## SAOUHSC_00135, DUF4242 domain-containing protein in Staphylococcus aureus

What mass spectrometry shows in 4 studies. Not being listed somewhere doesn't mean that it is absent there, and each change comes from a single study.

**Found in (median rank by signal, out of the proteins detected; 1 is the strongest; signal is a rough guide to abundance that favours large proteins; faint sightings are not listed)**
- cultured cells; no. 880 of 1500 (3 studies, 140 to 970)

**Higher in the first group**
- ciprofloxacin-resistant vs ciprofloxacin-sensitive strain, both in TSB medium [ciprofloxacin-resistant Staphylococcus aureus (strain NCTC 8325 background) vs ciprofloxacin-sensitive Staphylococcus aureus (strain NCTC 8325 background)]: 6.3× (n=3)

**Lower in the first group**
- A549 cell infection environment vs TSB medium [ciprofloxacin-resistant Staphylococcus aureus (strain NCTC 8325 background)]: 2.8× (n=3)
- A549 cell infection environment vs TSB medium [ciprofloxacin-sensitive Staphylococcus aureus (strain NCTC 8325 background)]: 1.9× (n=3)
- monensin-resistant mutant 2 vs susceptible parent strain [Staphylococcus aureus USA300 JE2 strains grown in Mueller-Hinton broth]: 2.7× (n=2)
- monensin-resistant mutant 3 vs susceptible parent strain [Staphylococcus aureus USA300 JE2 strains grown in Mueller-Hinton broth]: 1.8× (n=2)
- monensin-resistant mutant 4 vs susceptible parent strain [Staphylococcus aureus USA300 JE2 strains grown in Mueller-Hinton broth]: 2.4× (n=2)
- 0.39 µM I16 vs DMSO, exponential phase [Staphylococcus aureus NCTC 8325 cultures in exponential growth phase]: 1.6× (n=3)
- 3.13 µM I16 vs DMSO, exponential phase [Staphylococcus aureus NCTC 8325 cultures in exponential growth phase]: 2.6× (n=3)